# MTSS1L – MTSS1-like protein in Homo sapiens

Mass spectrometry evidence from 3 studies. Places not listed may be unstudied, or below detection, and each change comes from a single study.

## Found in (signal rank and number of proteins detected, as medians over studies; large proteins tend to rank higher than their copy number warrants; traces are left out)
osteosarcoma cells: rank 4000 of 7100 (1 study)
osteoblasts: rank 4200 of 7100 (1 study)
giant cell tumor of bone cells: rank 4600 of 7000 (1 study)
bone marrow mesenchymal stem cells: rank 4700 of 7100 (1 study)

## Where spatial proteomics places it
cytosol: NCI-H1568 cells, NCI-H1975 cells

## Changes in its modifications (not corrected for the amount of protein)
S600 phosphorylation (A0A087WXN9): human coronary artery endothelial cells in culture | VEGFA (15 min) vs untreated | quantified only in VEGFA 15 min (n=4)